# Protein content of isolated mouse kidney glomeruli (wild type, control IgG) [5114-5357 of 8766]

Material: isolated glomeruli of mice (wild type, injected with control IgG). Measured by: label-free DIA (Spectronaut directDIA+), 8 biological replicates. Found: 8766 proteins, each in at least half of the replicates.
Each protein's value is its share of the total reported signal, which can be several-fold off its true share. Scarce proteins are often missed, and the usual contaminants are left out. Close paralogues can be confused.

| gene name | abundance (ppm) |
| --- | --- |
| Wdr74 | 8.7 |
| Phf3 | 8.7 |
| Mmp2 | 8.7 |
| Raver2 | 8.7 |
| Hddc2 | 8.7 |
| Dcn | 8.7 |
| Slc38a7 | 8.7 |
| Smarcd3 | 8.7 |
| S1pr1 | 8.7 |
| Igkv3-7 | 8.7 |
| Dsp | 8.6 |
| Tmem259 | 8.6 |
| Serpina3i | 8.6 |
| Szrd1 | 8.6 |
| Morc3 | 8.6 |
| Gipc2 | 8.6 |
| Hspa13 | 8.6 |
| Ube2j1 | 8.6 |
| Ints2 | 8.6 |
| Mtnd5 | 8.6 |
| Icmt | 8.6 |
| Dcakd | 8.6 |
| Nagpa | 8.6 |
| Exog | 8.6 |
| Cop1 | 8.6 |
| Bloc1s2 | 8.6 |
| Taf1 | 8.6 |
| Abhd17b | 8.6 |
| Fkbp10 | 8.6 |
| Zfyve19 | 8.6 |
| Rsrc2 | 8.5 |
| Atxn2 | 8.5 |
| Cox7a2l | 8.5 |
| Jmjd6 | 8.5 |
| Foxred1 | 8.5 |
| Casp9 | 8.5 |
| Sh2d3c | 8.5 |
| Lrrk2 | 8.5 |
| Sin3b | 8.5 |
| Utp4 | 8.5 |
| Stx3 | 8.5 |
| Map2k5 | 8.5 |
| Mmgt1 | 8.5 |
| Tmem63b | 8.5 |
| Pwp2 | 8.5 |
| Cdh13 | 8.5 |
| Fam171a1 | 8.5 |
| Slc7a8 | 8.5 |
| Ddi1 | 8.5 |
| Daglb | 8.5 |
| Cpne4 | 8.5 |
| Aamp | 8.5 |
| Srcap | 8.5 |
| Qtrt1 | 8.5 |
| Nxn | 8.5 |
| Atf7 | 8.5 |
| Cdh11 | 8.4 |
| Sp3 | 8.4 |
| Lamtor3 | 8.4 |
| Acnat2 | 8.4 |
| Alkbh3 | 8.4 |
| Gabpb2 | 8.4 |
| Tmed1 | 8.4 |
| Dennd4a | 8.4 |
| Chd6 | 8.4 |
| Tfb1m | 8.4 |
| P01654 | 8.4 |
| Mre11 | 8.4 |
| Poglut2 | 8.4 |
| Rcbtb2 | 8.4 |
| Me3 | 8.4 |
| Tceal3 | 8.4 |
| Ttyh2 | 8.4 |
| Fam110a | 8.4 |
| Mrpl41 | 8.4 |
| F9 | 8.4 |
| Tor1a | 8.4 |
| Utp18 | 8.3 |
| Bltp1 | 8.3 |
| Avl9 | 8.3 |
| Etnk1 | 8.3 |
| Ube2g1 | 8.3 |
| Fbxo30 | 8.3 |
| Dpep1 | 8.3 |
| Ssbp4 | 8.3 |
| Ints8 | 8.3 |
| Bcl10 | 8.3 |
| Fbxo38 | 8.3 |
| Ephx3 | 8.3 |
| Tbc1d8b | 8.3 |
| Akap11 | 8.3 |
| Kifbp | 8.3 |
| Polr2e | 8.3 |
| Mafg | 8.3 |
| Marchf5 | 8.3 |
| Hmgn1 | 8.3 |
| Galm | 8.3 |
| Use1 | 8.3 |
| Mst1r | 8.3 |
| Slc22a5 | 8.3 |
| Rnf25 | 8.3 |
| Egfl7 | 8.3 |
| Gas6 | 8.3 |
| Ccdc43 | 8.3 |
| Cactin | 8.3 |
| Afmid | 8.3 |
| Lzts2 | 8.3 |
| Stk4 | 8.2 |
| Ppm1h | 8.2 |
| Nmral1 | 8.2 |
| Mcm3 | 8.2 |
| Gpr107 | 8.2 |
| Gcc1 | 8.2 |
| Rtp3 | 8.2 |
| Tp53rkb | 8.2 |
| Tmem192 | 8.2 |
| Sik3 | 8.2 |
| Pwwp3a | 8.2 |
| Pou2f1 | 8.2 |
| Gramd4 | 8.2 |
| Tmed2 | 8.2 |
| Dok1 | 8.2 |
| Samd4b | 8.2 |
| Zzef1 | 8.2 |
| Fpgt | 8.2 |
| Plxna2 | 8.2 |
| Adarb1 | 8.2 |
| Enpp5 | 8.2 |
| Afg2b | 8.2 |
| Notch3 | 8.2 |
| Slc25a40 | 8.2 |
| Stx17 | 8.2 |
| Fam135a | 8.1 |
| Speg | 8.1 |
| Rbm19 | 8.1 |
| Mtr | 8.1 |
| Ankrd17 | 8.1 |
| Mgrn1 | 8.1 |
| Nbeal2 | 8.1 |
| Tmem50b | 8.1 |
| Cmtm4 | 8.1 |
| Hax1 | 8.1 |
| Terf2ip | 8.1 |
| Lypd6 | 8.1 |
| Trappc10 | 8.1 |
| Fam3a | 8.1 |
| Sptbn2 | 8.1 |
| Hacd2 | 8.1 |
| Mtmr12 | 8.1 |
| Irs1 | 8.1 |
| Ift81 | 8.1 |
| Tuft1 | 8.1 |
| Golga1 | 8.1 |
| Lyst | 8 |
| Dpy30 | 8 |
| Chmp6 | 8 |
| Smg8 | 8 |
| Smpd1 | 8 |
| Rab28 | 8 |
| Abca3 | 8 |
| Dennd2a | 8 |
| Scarb1 | 8 |
| Ndufaf1 | 8 |
| Prrc1 | 8 |
| Yy1 | 8 |
| Uevld | 8 |
| Ctsl | 8 |
| Mast4 | 8 |
| Fam98c | 8 |
| Cars2 | 8 |
| Ppig | 8 |
| Dxo | 8 |
| Rdh10 | 8 |
| Bace1 | 8 |
| Elf1 | 8 |
| Nufip2 | 8 |
| Apaf1 | 8 |
| Hddc3 | 7.9 |
| Slc39a6 | 7.9 |
| Krit1 | 7.9 |
| Znf280c | 7.9 |
| Zscan26 | 7.9 |
| Tpd52 | 7.9 |
| Hypk | 7.9 |
| Spen | 7.9 |
| Usp31 | 7.9 |
| Pole3 | 7.9 |
| Man2a2 | 7.9 |
| Cyria | 7.9 |
| Mmp14 | 7.9 |
| Unc5b | 7.9 |
| Scai | 7.9 |
| Crim1 | 7.9 |
| Stard3 | 7.9 |
| Jam2 | 7.8 |
| Tmem70 | 7.8 |
| Serf2 | 7.8 |
| Ntrk3 | 7.8 |
| Igkv14-111 | 7.8 |
| Adam15 | 7.8 |
| Mrps2 | 7.8 |
| Fbxo3 | 7.8 |
| Baz2a | 7.8 |
| Riox1 | 7.8 |
| Adamts1 | 7.8 |
| Ring1 | 7.8 |
| Ythdc1 | 7.8 |
| Hectd4 | 7.8 |
| Nrip2 | 7.8 |
| Zmym4 | 7.8 |
| Trim24 | 7.8 |
| Irak4 | 7.8 |
| B9d2 | 7.8 |
| Ahctf1 | 7.8 |
| Ncdn | 7.8 |
| Zhx3 | 7.8 |
| Slc12a6 | 7.8 |
| Ndufa5 | 7.8 |
| Mtco1 | 7.8 |
| Banp | 7.8 |
| Fkbp7 | 7.8 |
| Nadk | 7.8 |
| Wwox | 7.8 |
| Hebp1 | 7.7 |
| Mgst1 | 7.7 |
| Gigyf2 | 7.7 |
| Aspdh | 7.7 |
| B4galt1 | 7.7 |
| Slc7a6 | 7.7 |
| Mtmr10 | 7.7 |
| Morf4l2 | 7.7 |
| Ogfod3 | 7.7 |
| Tex10 | 7.7 |
| Rabl2 | 7.7 |
| Ugt3a1 | 7.7 |
| 2410002F23Rik | 7.7 |
| Trmt5 | 7.7 |
| Efemp2 | 7.7 |
| Ankrd46 | 7.7 |
| Serpini1 | 7.7 |
| Aifm3 | 7.7 |
| Trmt112 | 7.7 |
| Cox4i2 | 7.7 |
| Fkbp11 | 7.7 |